## SM 17:1;O2/22:0

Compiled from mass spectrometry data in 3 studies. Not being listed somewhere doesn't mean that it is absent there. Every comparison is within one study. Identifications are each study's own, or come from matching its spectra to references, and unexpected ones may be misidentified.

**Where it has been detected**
- whole body (Haemonchus contortus): 1 study
- small intestine (Mus musculus): 1 study
- ear skin (Mus musculus): 1 study

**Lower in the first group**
- Spade vs wild type at 10 weeks, in ear skin of mice at 10 weeks of age: 1.8-fold (n=3)